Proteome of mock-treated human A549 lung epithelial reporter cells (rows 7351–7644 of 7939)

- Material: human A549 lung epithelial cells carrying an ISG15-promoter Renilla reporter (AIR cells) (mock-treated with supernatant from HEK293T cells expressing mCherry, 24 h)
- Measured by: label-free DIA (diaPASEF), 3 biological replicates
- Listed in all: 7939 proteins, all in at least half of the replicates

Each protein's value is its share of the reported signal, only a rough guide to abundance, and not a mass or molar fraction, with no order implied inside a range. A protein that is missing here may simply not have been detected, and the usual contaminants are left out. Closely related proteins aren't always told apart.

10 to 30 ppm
ATP-binding cassette sub-family A member 2 (ABCA2); ATP-binding cassette sub-family C member 10 (ABCC10); Protein Abitram (ABITRAM); Tyrosine-protein kinase ABL1 (ABL1); 1-aminocyclopropane-1-carboxylate synthase-like protein 1 (ACCS); N-acyl-aromatic-L-amino acid amidohydrolase (carboxylate-forming) (ACY3); Disintegrin and metalloproteinase domain-containing protein 15 (ADAM15); tRNA-specific adenosine deaminase 1 (ADAT1); Adenylate cyclase type 7 (ADCY7); Adhesion G-protein coupled receptor G1 (ADGRG1); Protein argonaute-3 (AGO3); Adenylate kinase 7 (AK7); A-kinase anchor protein 11 (AKAP11); Mitochondrial 10-formyltetrahydrofolate dehydrogenase (ALDH1L2); Probable RNA/DNA demethylase ALKBH6 (ALKBH6); Alpha-protein kinase 1 (ALPK1); Probable imidazolonepropionase (AMDHD1); Ankyrin-2 (ANK2); Ankyrin repeat domain-containing protein 11 (ANKRD11); Ankyrin repeat domain-containing protein 16 (ANKRD16); Rho GTPase-activating protein 42 (ARHGAP42); Rho guanine nucleotide exchange factor 26 (ARHGEF26); Rho guanine nucleotide exchange factor 5 (ARHGEF5); ADP-ribosylation factor-like protein 5B (ARL5B); Splicing regulator ARVCF (ARVCF).
Histone-lysine N-methyltransferase ASH1L (ASH1L); Aspartate beta-hydroxylase domain-containing protein 1 (ASPHD1); Polycomb group protein ASXL1 (ASXL1); Alpha-tubulin N-acetyltransferase 1 (ATAT1); Transcription regulator protein BACH1 (BACH1); BAR/IMD domain-containing adapter protein 2-like 2 (BAIAP2L2); BBSome complex member BBS1 (BBS1); Biogenesis of lysosome-related organelles complex 1 subunit 4 (BLOC1S4); Bridge-like lipid transfer protein family member 3B (BLTP3B); Protein BRICK1 (BRK1); Bromodomain and PHD finger-containing protein 3 (BRPF3); BTB/POZ domain-containing protein 2 (BTBD2); Butyrophilin subfamily 3 member A3 (BTN3A3); UPF0449 protein C19orf25 (C19orf25); Uncharacterized protein C2orf42 (C2orf42); UPF0462 protein C4orf33 (C4orf33); Cell adhesion molecule 1 (CADM1); Coiled-coil domain-containing protein 138 (CCDC138); Coiled-coil domain-containing protein 71 (CCDC71); Coiled-coil domain-containing protein 77 (CCDC77); Coiled-coil alpha-helical rod protein 1 (CCHCR1); Cyclin-F (CCNF); Cyclin-Q (CCNQ); Cell division control protein 6 homolog (CDC6); Centromere protein L (CENPL).
Centrosomal protein of 164 kDa (CEP164); Metal transporter CNNM2 (CNNM2); Centriolin (CNTRL); Coronin-1A (CORO1A); Death domain-containing protein CRADD (CRADD); DNA-directed RNA polymerase III subunit RPC9 (CRCP); CREB-regulated transcription coactivator 2 (CRTC2); Granulocyte-macrophage colony-stimulating factor receptor subunit alpha (CSF2RA); Transcriptional repressor CTCF (CTCF); Cathepsin L2 (CTSV); Neuferricin (CYB5D2); Ubiquitin carboxyl-terminal hydrolase CYLD (CYLD); DALR anticodon-binding domain-containing protein 3 (DALRD3); DNA cross-link repair 1A protein (DCLRE1A); Epithelial discoidin domain-containing receptor 1 (DDR1); DENN domain-containing protein 5A (DENND5A); Diacylglycerol O-acyltransferase 1 (DGAT1); Diacylglycerol kinase eta (DGKH); Diacylglycerol kinase theta (DGKQ); Polyprenol dehydrogenase (DHRSX); Auxilin (DNAJC6); Protein C-mannosyl-transferase DPY19L3 (DPY19L3); Dual specificity protein phosphatase 22 (DUSP22); Segment polarity protein dishevelled homolog DVL-1 (DVL1); Segment polarity protein dishevelled homolog DVL-3 (DVL3).
ER degradation-enhancing alpha-mannosidase-like protein 2 (EDEM2); EF-hand calcium-binding domain-containing protein 14 (EFCAB14); EF-hand domain-containing protein D1 (EFHD1); Protein EOLA1 (EOLA1); Ewing's tumor-associated antigen 1 (ETAA1); Protein eva-1 homolog C (EVA1C); 40-kDa huntingtin-associated protein (F8A1); Serine protease FAM111A (FAM111A); Protein FAM185A (FAM185A); Fibrillin-2 (FBN2); FLYWCH family member 2 (FLYWCH2); Forkhead box protein O3 (FOXO3); Fibronectin type III and SPRY domain-containing protein 1 (FSD1); GAS2-like protein 3 (GAS2L3); Transcription factor GATA-6 (GATA6); Glutamyl-tRNA(Gln) amidotransferase subunit C, mitochondrial (GATC); Guanylate-binding protein 2 (GBP2); Gap junction gamma-1 protein (GJC1); Zinc finger protein GLI2 (GLI2); Zinc finger protein GLI4 (GLI4); Zinc finger protein GLIS3 (GLIS3); Glycosylated lysosomal membrane protein (GLMP); Glycerate kinase (GLYCTK); N-acetylglucosamine-1-phosphotransferase subunits alpha/beta (GNPTAB); G protein-regulated inducer of neurite outgrowth 1 (GPRIN1).
Alanine aminotransferase 2 (GPT2); GTP-binding protein 2 (GTPBP2); 5-taurinomethyluridine-[tRNA] synthase subunit GTPB3, mitochondrial (GTPBP3); E3 ubiquitin-protein ligase HACE1 (HACE1); E3 ubiquitin-protein ligase HECW1 (HECW1); MTRF1L release factor glutamine methyltransferase (HEMK1); Methyltransferase HEMK2 (HEMK2); HLA class I histocompatibility antigen, alpha chain E (HLA-E); Protein Hook homolog 2 (HOOK2); BLOC-3 complex member HPS4 (HPS4); Probable gluconokinase (IDNK); Integrator complex subunit 15 (INTS15); IQ calmodulin-binding motif-containing protein 1 (IQCB1); Tyrosine-protein kinase JAK2 (JAK2); Jun dimerization protein 2 (JDP2); Histone acetyltransferase KAT6B (KAT6B); Kelch repeat and BTB domain-containing protein 11 (KBTBD11); Lysine-specific demethylase 5B (KDM5B); Lysine-specific demethylase 6A (KDM6A); Protein moonraker (KIAA0753); UPF0606 protein KIAA1549 (KIAA1549); Kinesin-like protein KIF18A (KIF18A); Kelch-like protein 25 (KLHL25); Histone-lysine N-methyltransferase 2C (KMT2C); Histone-lysine N-methyltransferase 2D (KMT2D).
Lethal(3)malignant brain tumor-like protein 2 (L3MBTL2); EKC/KEOPS complex subunit LAGE3 (LAGE3); La-related protein 1B (LARP1B); Ligand of Numb protein X 2 (LNX2); Phosphatidate phosphatase LPIN2 (LPIN2); Low-density lipoprotein receptor-related protein 10 (LRP10); Leucine-rich repeat-containing protein 28 (LRRC28); Leucine-rich repeat serine/threonine-protein kinase 1 (LRRK1); Macoilin (MACO1); Melanoma-associated antigen E1 (MAGEE1); MAP kinase-activated protein kinase 5 (MAPKAPK5); Microtubule-associated protein tau (MAPT); MARVEL domain-containing protein 2 (MARVELD2); Microtubule-associated serine/threonine-protein kinase 2 (MAST2); Serine/threonine-protein kinase greatwall (MASTL); Metallo-beta-lactamase domain-containing protein 1 (MBLAC1); Membrane-bound transcription factor site-2 protease (MBTPS2); Mediator of RNA polymerase II transcription subunit 22 (MED22); Multiple epidermal growth factor-like domains protein 8 (MEGF8); E3 ubiquitin-protein ligase MIB1 (MIB1); MHC class I polypeptide-related sequence B (MICB); M-phase phosphoprotein 9 (MPHOSPH9); MRG/MORF4L-binding protein (MRGBP); Large ribosomal subunit protein bL12m (MRPL12); Methenyltetrahydrofolate synthase domain-containing protein (MTHFSD).
Mucin-5AC (MUC5AC); NEDD4-binding protein 2 (N4BP2); NGFI-A-binding protein 1 (NAB1); Beta-soluble NSF attachment protein (NAPB); Bifunctional heparan sulfate N-deacetylase/N-sulfotransferase 1 (NDST1); Nuclear factor of activated T-cells 5 (NFAT5); Nuclear factor of activated T-cells, cytoplasmic 2 (NFATC2); Neugrin (NGRN); Ninein (NIN); NF-kappa-B-activating protein (NKAP); Neurogenic locus notch homolog protein 3 (NOTCH3); Nephrocystin-3 (NPHP3); GATOR1 complex protein NPRL3 (NPRL3); Nuclear receptor subfamily 2 group C member 1 (NR2C1); Nuclear receptor subfamily 2 group F member 6 (NR2F6); 2'-5'-oligoadenylate synthase 1 (OAS1); Oxysterol-binding protein-related protein 1 (OSBPL1A); Oxysterol-binding protein-related protein 2 (OSBPL2); Oxysterol-binding protein-related protein 5 (OSBPL5); Oxysterol-binding protein-related protein 7 (OSBPL7); Inactive ubiquitin thioesterase OTULINL (OTULINL); Pantothenate kinase 1 (PANK1); Pannexin-1 (PANX1); Pappalysin-1 (PAPPA); Proprotein convertase subtilisin/kexin type 5 (PCSK5).
Proprotein convertase subtilisin/kexin type 9 (PCSK9); Programmed cell death protein 2 (PDCD2); Dual specificity calcium/calmodulin-dependent 3',5'-cyclic nucleotide phosphodiesterase 1C (PDE1C); Protein PET100 homolog, mitochondrial (PET100); Peroxisomal ATPase PEX6 (PEX6); Phytanoyl-CoA hydroxylase-interacting protein-like (PHYHIPL); Phosphatidylinositol 4-kinase type 2-beta (PI4K2B); Membrane-associated phosphatidylinositol transfer protein 2 (PITPNM2); Pleckstrin homology domain-containing family A member 1 (PLEKHA1); Pleckstrin homology domain-containing family M member 2 (PLEKHM2); Protein PML (PML); POC1 centriolar protein homolog A (POC1A); DNA-directed DNA/RNA polymerase mu (POLM); Nuclear envelope pore membrane protein POM 121 (POM121); Protein phosphatase 1D (PPM1D); Protein phosphatase 1 regulatory subunit 3F (PPP1R3F); Serine/threonine-protein phosphatase 2A regulatory subunit B'' subunit beta (PPP2R3B); Serine/threonine-protein phosphatase 2A 56 kDa regulatory subunit beta isoform (PPP2R5B); Peroxiredoxin-2 (PRDX2); Proline-rich protein 14 (PRR14); Proteasome subunit beta type-8 (PSMB8); Proline/serine-rich coiled-coil protein 1 (PSRC1); Prostate tumor-overexpressed gene 1 protein (PTOV1); Receptor-type tyrosine-protein phosphatase H (PTPRH); R3H domain-containing protein 4 (R3HDM4).
Rab-3A-interacting protein (RAB3IP); DNA repair and recombination protein RAD54-like (RAD54L); Helicase ARIP4 (RAD54L2); RalA-binding protein 1 (RALBP1); Reversion-inducing cysteine-rich protein with Kazal motifs (RECK); Transcription factor RelB (RELB); DNA-binding protein RFX7 (RFX7); Regulator of G-protein signaling 3 (RGS3); Guanine nucleotide exchange factor subunit RIC1 (RIC1); RILP-like protein 2 (RILPL2); Serine/threonine-protein kinase RIO3 (RIOK3); Receptor-interacting serine/threonine-protein kinase 4 (RIPK4); E3 ubiquitin-protein ligase RNF138 (RNF138); Putative RNA polymerase II subunit B1 CTD phosphatase RPAP2 (RPAP2); Ribosomal protein S6 kinase delta-1 (RPS6KC1); Ras-related protein R-Ras2 (RRAS2); Serine/Arginine-related protein 53 (RSRC1); Rotatin (RTTN); Specifically androgen-regulated gene protein (SARG); Sodium channel and clathrin linker 1 (SCLT1); Protein-associating with the carboxyl-terminal domain of ezrin (SCYL3); Succinate dehydrogenase assembly factor 2, mitochondrial (SDHAF2); Selenocysteine insertion sequence-binding protein 2 (SECISBP2); Selenoprotein N (SELENON); Selenoprotein S (SELENOS).
Semaphorin-4C (SEMA4C); N-sulphoglucosamine sulphohydrolase (SGSH); Small G protein signaling modulator 3 (SGSM3); E3 ubiquitin-protein ligase SHPRH (SHPRH); Protein Shroom1 (SHROOM1); Signal-induced proliferation-associated 1-like protein 2 (SIPA1L2); Solute carrier family 23 member 1 (SLC23A1); Mothers against decapentaplegic homolog 1 (SMAD1); Small integral membrane protein 19 (SMIM19); Sphingomyelin phosphodiesterase 2 (SMPD2); Beta-1-syntrophin (SNTB1); Sorting nexin-29 (SNX29); Transcription factor Sp2 (SP2); Spermatogenesis-associated protein 2 (SPATA2); Spindlin-4 (SPIN4); Protein sprouty homolog 4 (SPRY4); Sterol regulatory element-binding protein 1 (SREBF1); Signal transducer and activator of transcription 4 (STAT4); SCL-interrupting locus protein (STIL); Syntaxin-2 (STX2); Transcription initiation protein SPT3 homolog (SUPT3H); Histone-lysine N-methyltransferase SUV39H2 (SUV39H2); Synaptojanin-1 (SYNJ1); Synaptophysin (SYP); Synaptotagmin-like protein 4 (SYTL4).
Transcriptional adapter 2-alpha (TADA2A); Transcription initiation factor TFIID subunit 2 (TAF2); TBC1 domain family member 22B (TBC1D22B); Tubulin-specific chaperone cofactor E-like protein (TBCEL); AP-4 complex accessory subunit Tepsin (TEPSIN); Methylcytosine dioxygenase TET3 (TET3); Thrombomodulin (THBD); Mitochondrial import inner membrane translocase subunit Tim9 (TIMM9); Meckelin (TMEM67); Transmembrane protein 94 (TMEM94); Tumor necrosis factor receptor superfamily member 21 (TNFRSF21); Transportin-2 (TNPO2); Cellular tumor antigen p53 (TP53); E3 ubiquitin-protein ligase TRIM41 (TRIM41); TMF-regulated nuclear protein 1 (TRNP1); Tetratricopeptide repeat protein 39C (TTC39C); Thymidine phosphorylase (TYMP); Ubiquitin-conjugating enzyme E2 Q2 (UBE2Q2); Ubinuclein-1 (UBN1); Regulator of nonsense transcripts 3A (UPF3A); Ubiquitin carboxyl-terminal hydrolase 37 (USP37); Ubiquitin carboxyl-terminal hydrolase 38 (USP38); Ubiquitin carboxyl-terminal hydrolase 9Y (USP9Y); V-set and immunoglobulin domain-containing protein 10-like (VSIG10L); von Willebrand factor A domain-containing protein 1 (VWA1).
WASP homolog-associated protein with actin, membranes and microtubules (WHAMM); WD repeat domain phosphoinositide-interacting protein 2 (WIPI2); Serine/threonine-protein kinase WNK2 (WNK2); Protein Wnt-7b (WNT7B); Protein KIBRA (WWC1); Solute carrier family 53 member 1 (XPR1); Y-FGCZCont00308; Y-FGCZCont00364; Protrudin (ZFYVE27); Zinc finger matrin-type protein 5 (ZMAT5); Zinc finger MYM-type protein 2 (ZMYM2); Zinc finger protein 195 (ZNF195); Zinc finger protein 277 (ZNF277); Zinc finger protein 316 (ZNF316); Zinc finger protein 385A (ZNF385A); Zinc finger protein 507 (ZNF507); Zinc finger protein 511 (ZNF511); Zinc finger protein 512B (ZNF512B); Zinc finger protein 532 (ZNF532).